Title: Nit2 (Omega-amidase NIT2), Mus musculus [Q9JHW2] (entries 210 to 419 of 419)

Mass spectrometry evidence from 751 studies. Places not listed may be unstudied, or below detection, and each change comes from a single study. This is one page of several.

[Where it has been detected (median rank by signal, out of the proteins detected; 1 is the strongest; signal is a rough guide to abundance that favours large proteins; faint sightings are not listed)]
Ba/F3 cells — #1900 of 4900 (3 studies, 1400 to 2200)
fetal liver HSPCs — #1700 of 3800 (1 study)
intestinal epithelial cells — #2300 of 7300 (1 study)
abscess interface (Mus musculus with Staphylococcus aureus) — #1300 of 2200 (1 study)
late 1-cell embryo — #2000 of 5200 (2 studies)
full-grown oocytes — #1600 of 3200 (2 studies, 1100 to 2000)
colon epithelium (Mus musculus with Citrobacter rodentium) — #2200 of 6300 (1 study)
peritoneal exudate cells — #1900 of 4700 (1 study)
proximal colon — #2100 of 5900 (1 study)
metaphase II oocytes — #1100 of 1600 (1 study)
natural killer cells — #1900 of 4600 (2 studies, 1700 to 2100)
bone marrow — #1900 of 4400 (4 studies, 1500 to 2700)
lung tumor — #2000 of 5000 (2 studies, 1800 to 2100)
podocytes — #2100 of 5500 (2 studies, 1800 to 2400)
hippocampus — #1900 of 4500 (35 studies, middle half 1600 to 2300)
KPK cells — #1700 of 3700 (1 study)
Hepa 1-6 cells — #2200 of 6100 (2 studies, 1900 to 2500)
MII oocytes — #2000 of 5200 (3 studies, 930 to 2400)
lung adenocarcinoma cells — #2100 of 5500 (1 study)
embryo — #2100 of 5400 (2 studies)
MEF cells — #2100 of 5100 (1 study)
corpus callosum — #2100 of 5100 (2 studies, 1900 to 2300)
marginal zone B cells — #2000 of 4900 (1 study)
splenic marginal zone B cells — #2000 of 4900 (1 study)
frontal cortex — #2100 of 5400 (2 studies, 2100 to 2200)
midbrain — #2100 of 5100 (1 study)
inhibitory forebrain neurons — #1800 of 3800 (1 study)
MPC3 cells — #1500 of 2500 (1 study)
ileum — #2300 of 6100 (1 study)
T-cell blasts — #1900 of 4100 (1 study)
cortical neurons — #2300 of 5800 (6 studies, 1700 to 2800)
hematopoietic progenitor cells — #2400 of 6600 (1 study)
ML-1 cells — #2500 of 7000 (1 study)
lung neutrophils — #1900 of 4000 (2 studies, 1600 to 2300)
3T3-L1 adipocytes — #1700 of 3000 (1 study)
γδT17 cells — #2400 of 6100 (1 study)
macrophages — #2300 of 5500 (2 studies, 1700 to 2900)
mini-oocytes — #2400 of 6000 (1 study)
KP-1 cells — #1900 of 3600 (1 study)
activated splenocytes — #2200 of 5000 (1 study)
C2C12 myotubes — #1900 of 3700 (4 studies, 930 to 2700)
Purkinje cells — #1600 of 2600 (1 study)
AML cells — #2400 of 5600 (1 study)
Th17 cells — #2500 of 6000 (1 study)
small intestine epithelium — #2100 of 4200 (2 studies, 1900 to 2300)
dorsal root ganglion — #2900 of 7900 (3 studies, 2400 to 3100)
lineage-negative bone marrow cells — #2100 of 4000 (1 study)
granulosa cells — #1900 of 3200 (1 study)
cytotoxic T cells — #2700 of 6600 (5 studies, 2600 to 3300)
tail tendon — #1600 of 2300 (1 study)
NIH-3T3 cells — #2300 of 4900 (7 studies, 820 to 3700)
MutuDC cells — #2700 of 6400 (1 study)
E0771 cells — #2600 of 6000 (1 study)
activated CD4+ T cells — #2300 of 4600 (2 studies, 2000 to 2500)
bone marrow pro/pre-B cells — #2200 of 4200 (1 study)
cortical thymic epithelial cells — #1800 of 2900 (1 study)
mesangial cells — #2000 of 3500 (1 study)
cortical GFP-negative cells — #2100 of 3900 (2 studies, 1900 to 2300)
Hoxb8-FL cells — #1700 of 2600 (1 study)
glomerular endothelial cells — #2200 of 4000 (1 study)
Pfa1 cells — #2200 of 4100 (1 study)
pancreatic cancer cells — #2900 of 7100 (1 study)
dentate gyrus granule cell layer — #2200 of 3700 (1 study)
cortical neurons (Mus musculus with West Nile virus) — #2500 of 4800 (1 study)
colon (Mus musculus with Citrobacter rodentium) — #2500 of 4700 (1 study)
Neuro-2a cells — #3100 of 7200 (2 studies, 2900 to 3400)
Hoxb8 progenitor cells — #2600 of 4800 (1 study)
mIMCD3 cells — #2800 of 5400 (1 study)
primary neurons — #3600 of 9200 (1 study)
NSC-34 cells — #3100 of 6300 (1 study)
Th2 cells — #3300 of 7200 (2 studies, 2300 to 4300)
kidney medullary cells — #2500 of 4200 (1 study)
bone marrow monocytes — #2500 of 4100 (1 study)
blood myeloid cells — #3100 of 6000 (1 study)
circle of Willis — #2500 of 4000 (1 study)
hematopoietic stem cells — #2900 of 5100 (2 studies, 560 to 5100)
BMA3.1A7 cells — #3000 of 5500 (1 study)
osteoclasts — #2400 of 3400 (1 study)
Paneth cells (Mus musculus with Salmonella enterica) — #2800 of 4600 (1 study)
tenocytes — #3200 of 6200 (1 study)
Paneth cells — #2900 of 4600 (1 study)
alveolar macrophages — #2700 of 4000 (1 study)
liver-recruited macrophages — #2900 of 4600 (1 study)
intestinal crypts — #2800 of 4100 (1 study)
MH22a cells — #3800 of 6300 (1 study)

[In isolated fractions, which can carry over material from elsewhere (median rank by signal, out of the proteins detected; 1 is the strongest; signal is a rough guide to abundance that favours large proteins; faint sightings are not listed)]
primary hepatocytes, culture medium — #140 of 2900 (1 study)
liver, cytoplasm — #340 of 6600 (1 study)
hepatocytes, culture medium — #220 of 1400 (1 study)
primary hepatocytes, insoluble fraction — #280 of 2200 (1 study)
kidney, mitochondria — #210 of 1100 (2 studies, 200 to 220)
stem cells, chromatin — #450 of 4300 (1 study)
kidney tubular epithelial cells, mitochondria — #260 of 1400 (1 study)
skeletal muscle, myofibrillar fraction — #240 of 1100 (1 study)
liver, mitochondria — #330 of 2000 (7 studies, 140 to 740)
gastrocnemius muscle, soluble fraction — #510 of 4300 (1 study)
skeletal muscle, mitochondria — #260 of 1000 (1 study)
cortical cultures, culture medium (Mus musculus with Human alphaherpesvirus 1) — #420 of 2600 (1 study)
kidney, extracted fraction — #400 of 2300 (1 study)
skeletal muscle, cytosol — #340 of 1500 (1 study)
brown adipose tissue, mitochondria — #330 of 1300 (4 studies, 230 to 360)
heart, mitochondria — #380 of 1500 (4 studies, 320 to 490)
cortical cultures, culture medium — #490 of 2500 (1 study)
cancer-associated fibroblasts, culture medium — #600 of 3400 (1 study)
embryonic fibroblasts, cytoplasm — #500 of 2000 (1 study)
gonadal white adipocytes, culture medium — #990 of 6900 (1 study)
liver, post-nuclear supernatant — #740 of 3800 (1 study)
heart, membranes — #840 of 4900 (1 study)
embryonic stem cells, cytosol — #700 of 3300 (1 study)
liver, membranes — #730 of 3500 (1 study)
brain microvessels, microvascular fragments — #1200 of 9100 (1 study)
bone marrow, cytoplasm — #1100 of 7300 (1 study)
striatum, synaptosomes — #1200 of 7800 (1 study)
embryonic stem cells, nucleus — #880 of 4200 (1 study)
liver, nuclear extract — #1100 of 6500 (1 study)
brain, mitochondria — #800 of 3100 (1 study)
kidney, nuclear extract — #1300 of 7200 (1 study)
skeletal muscle, soluble fraction — #890 of 3100 (1 study)
cortical neuron neurites, neurites — #1100 of 4500 (1 study)
hippocampus, cytosol — #1900 of 7800 (1 study)
cerebral cortex, cytosol — #2400 of 8200 (1 study)

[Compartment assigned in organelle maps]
mitochondrion (UniProt gives cytoplasm) — cortical neurons, primary neurons, RAW264.7 cells

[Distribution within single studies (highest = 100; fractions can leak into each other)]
kidney mitochondria 100, liver mitochondria 69, brown adipose tissue mitochondria 36, heart mitochondria 28
left ventricle 100, right ventricle 83, left atrium 42, right atrium 37
liver 100, kidney 82, brain 21
kidney 100, thymus 8, spleen 7, lung 5
4-cell embryo 100, morula 90, 8-cell embryo 90, late 2-cell embryo 90, down to blastocyst 50
skeletal muscle 100, muscle-tendon junction 91, tendon 42
liver 100, kidney 77, brain 19
liver 100, heart 88, kidney 83, skeletal muscle 50, down to spleen 13
paw skin 100, sciatic nerve 66, dorsal spinal cord 63, dorsal root ganglion 30
fractions of neural stem cells: cytosol 100, whole 49, nucleus 6
fractions of 4T1 cells: motile vesicles 100, blebbisomes 25, 2800 g pellet 21, large extracellular vesicles 17, down to small extracellular vesicles 7

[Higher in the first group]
trametinib plus nintedanib (3 days) vs untreated, in secreted proteins in concentrated culture supernatant of mouse 9091 pancreatic cancer cells: 1.8x (n=3)
trametinib plus nintedanib (7 days) vs untreated, in secreted proteins in concentrated culture supernatant of mouse 9091 pancreatic cancer cells: 2x (n=3)
mTOR inhibitor (5 days) vs normal E4.5, in single pre-implantation mouse embryos: 1.7x (n=4)
12 weeks high-fat diet vs chow diet, in wild type, in brown adipose tissue of mice: 1.6x (n=4)
ZNG1 mutant vs wild type, both with Beng50, in cultured mouse cells with mutant ZNG1 vs cultured mouse cells with wild-type ZNG1: 1.8x (n=4)
4 weeks vs 1 week of age, in kidney of C57BL/6J mice: 1.8x (n=10)
NPLC0393 vs no NPLC0393, both with CCl4, in liver of male C57BL/6 mice: 1.4x (n=3)
4 weeks vs 1 week of age, in liver of C57BL/6J mice: 1.6x (n=10)
tirapazamine-resistant subline (kept in 5 µM tirapazamine) vs parental line, in mouse MH22a hepatoma cells: 1.3x (n=3)
beta-cell Vps41 knockout vs floxed control, in pancreatic islets of female mice: 1.5x (n=3)
cold (5 °C) vs thermoneutral (30 °C), 3 weeks, in subcutaneous white adipose tissue of male C57BL/6J mice: 1.6x (n=5)

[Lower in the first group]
low-quality vs standard-quality feeder layer, medium at 16 h, in conditioned medium of lethally irradiated mouse 3T3-J2 fibroblast feeder cells: 3.1x (n=3)
activated vs naive, in primary B cells from mouse lymph nodes: 2.3x (n=3)
anti-CD40 + IL-4 (40 h) vs naive, in B cells purified from lymph nodes of adult C57BL/6 mice: 1.8x (n=3)
anti-IgM (40 h) vs naive, in B cells purified from lymph nodes of adult C57BL/6 mice: 1.6x (n=3)
anti-IgM + anti-CD40 (40 h) vs naive, in B cells purified from lymph nodes of adult C57BL/6 mice: 1.5x (n=3)
anti-IgM + anti-CD40 + IL-4 (40 h) vs naive, in B cells purified from lymph nodes of adult C57BL/6 mice: 1.8x (n=3)
anti-IgM + IL-4 (40 h) vs naive, in B cells purified from lymph nodes of adult C57BL/6 mice: 1.9x (n=3)
Compound 27 Elovl1 inhibitor (7 days) vs vehicle, in membrane fraction of bone marrow cells from INR leukemic mice co-cultured with bone marrow endothelial cells: 1.8x (n=3)
cold (6 °C) for 7 days vs thermoneutrality (30 °C), in crude mitochondrial fraction from brown adipose tissue of adult mice: 1.9x (n=3)
CD3/CD28 stimulation for 48 h vs not stimulated, Foxk1 knockout, in CD8+ T cells from wild-type mice: 2.2x (n=4)
wild-type C. rodentium-attached cells (6 dpi) vs uninfected, in EpCAM+ colonic epithelial cells sorted from distal colon of C57BL/6 mice: 1.4x (n=3)
Beng50 vs untreated, wild-type cells, in cultured mouse cells with wild-type ZNG1: 1.6x (n=4)
Hpb infection (day 14) vs naive, in mast cell ST2 cKO mice, in duodenum of adult MCPT5Cre x ST2f/f mast cell ST2 conditional knockout mice: 1.5x (n=4)
CYLD-deficient vs wild-type, day 4 of reprogramming, in mouse embryonic fibroblasts and early iPSC colonies during reprogramming with Yamanaka factors: 1.9x (n=3)
Dmxl1 and Dmxl2 double knockout vs control sgRNA, in conditioned Opti-MEM medium (secretome) of doxycycline-induced Cas9 mouse embryonic fibroblasts: 2.3x (n=5)
2i + LIF medium vs serum + LIF medium, in 46C mouse embryonic stem cells: 1.6x (n=2)
8 weeks high-fat diet vs 8 weeks regular chow, in epididymal visceral white adipose tissue of mice: 2.7x (n=5)
4 weeks high-fat diet then 4 weeks chow vs 8 weeks regular chow, in epididymal visceral white adipose tissue of mice: 2.5x (n=5)
COX10 knockout vs wild type, in gastrocnemius muscle of adult male mice: 1.6x (n=3)
120 h vs 0 h, in mouse embryonic stem cell-derived gastruloids: 1.6x (n=3)
Ssbp1 knockout vs control, in ultrapure mitochondria isolated from hearts of 17-week-old mice: 1.4x (n=5)
cardiac-specific Cox10 knockout vs wild type, in heart of young mice: 1.4x (n=5)
Tfam knockout vs control, in Percoll-purified mitochondria from hearts of mice: 1.5x (n=2)
Mterf4 knockout vs control, in Percoll-purified mitochondria from hearts of mice: 1.9x (n=4)
Rbm20 R636Q knock-in vs wild type, in NP-40 soluble fraction of left ventricles of 14-17 week old mice: 1.3x (n=6)
wild-type Citrobacter rodentium infection vs uninfected, in intestinal epithelial cells isolated from the colon of mice: 1.5x (n=2)
unilateral ureteral obstruction vs sham operation, in kidney of adult mice: 3.3x (n=5)
DEN-induced tumor vs nontumor tissue of DEN-treated mice, in mitochondria isolated from liver of adult C3H/HeJ mice: 1.5x (n=9)
CCl4 vs olive oil control, in liver of male C57BL/6 mice: 1.5x (n=3)
hepatocyte Tsc1 knockout with RagA GTP vs wild type, in livers of adult female mice after 24 h fasting: 1.6x (n=4)
liver-specific Lonp1 knockout vs wild type, in liver of mice: 1.6x (n=3)
bleomycin vs saline, in Vcan heterozygous mice, in lung tissue of mice: 2.4x (n=3)
osmotic stress (sucrose 450 mosm/L, 24 h) vs control medium, both mock transfected, in mouse embryonic fibroblast (MEF) cells: 1.7x (n=5)
osmotic stress (sucrose 450 mosm/L, 24 h) vs control medium, both Bpgm knockdown, in mouse embryonic fibroblast (MEF) cells: 1.7x (n=5)
24 h activation with anti-CD3/CD28 vs resting, young mice, in naive CD4+ T cells purified from spleens of mice: 1.8x (n=3)
postnatal day 5 vs day 2, in oocytes isolated from mouse ovaries: 1.9x (n=6)
Ube2h conditional knockout (Vav1-Cre) vs wild type, in sorted blood reticulocytes of mice: 1.3x (n=3)
Pkp2 conditional knockout vs control, in right ventricle of mice: 1.3x (n=5)
activated (CD11a-positive) vs control (CD11a-negative) CD4+ T cells, in wild-type mice, in flow-sorted splenic CD4+ T cells from Plasmodium chabaudi-infected mice at day 6 of infection: 2.2x (n=3)
activated (CD11a-positive) vs control (CD11a-negative) CD4+ T cells, in P2rx7 knockout mice, in flow-sorted splenic CD4+ T cells from Plasmodium chabaudi-infected mice at day 6 of infection: 3x (n=3)
high-fat diet in low responders vs control diet, in visceral white adipose tissue of adult male C57BL/6 mice: 1.6x (n=6)

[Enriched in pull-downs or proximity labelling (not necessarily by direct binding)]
BIN1 isoform 1-TurboID vs cytosolic TurboID proximity labeling, in streptavidin pull-downs of TurboID-biotinylated proteins from hippocampus-cortex of adult C57BL/6J mice expressing TurboID in neurons after 5 days of biotin in drinking water: 2.1x (n=9)

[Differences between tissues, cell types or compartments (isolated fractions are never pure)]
MoVes vs small EVs, in extracellular vesicles from mouse 4T1 breast cancer cells: 15x higher (n=3)
MoVes vs large EVs, in extracellular vesicles from mouse 4T1 breast cancer cells: 5.2x higher (n=3)
brain capillary fraction vs whole brain lysate, in Mus musculus: 1.7x lower (n=4)
dorsal spinal cord vs dorsal root ganglia, in Mus musculus: 2x higher (n=6)
BFP-positive vs reporter-negative cells, in FACS-sorted cells from mouse embryonic stem cell-derived gastruloids: 1.6x higher (n=3)
kidney vs brain, in Mus musculus: 3.8x higher (n=2)
kidney vs brain, in Mus musculus: 4x higher (n=2)
kidney vs liver, ZT10, in Mus musculus nuclear extract: 1.7x lower (n=3)
abscess vs cortex, 4 days post infection, in Mus musculus: 3.7x lower (n=3)
left atrium vs left ventricle, in heart tissue of mice: 2.3x lower (n=3)
liver vs heart, in Mus musculus mitochondria: 2.3x higher (n=5)
liver vs brain, in Mus musculus: 4.7x higher (n=2)
liver vs brain, in Mus musculus: 5.2x higher (n=2)
lung vs kidney, in Mus musculus: 22x lower (n=3)
lung vs liver, in Mus musculus membranes: quantified only in Liver untreated (n=3)
lung vs liver, ZT7, in Mus musculus nuclear extract: 1.6x lower (n=3)
lung vs liver, ZT10, in Mus musculus nuclear extract: 18x lower (n=3)
nucleus vs whole cell input, in mouse neural stem cells: 7.9x lower (n=4)
nucleus vs cytosol, in mouse neural stem cells: 16x lower (n=4)
pDC vs cDC1, in Mus musculus: 1.5x higher (n=4)
pDC vs cDC2, in Mus musculus: 1.7x higher (n=4)
outer nuclear layer vs photoreceptor segments, in control mice, in Mus musculus: 1.7x lower (n=6)
right atrium vs right ventricle, in heart tissue of mice: 2.1x lower (n=3)
tendon vs central muscle, in soleus muscle of mice, dissected into parts: 2.4x lower (n=4)
tendon vs muscle-tendon junction, in soleus muscle of mice, dissected into parts: 2.3x lower (n=4)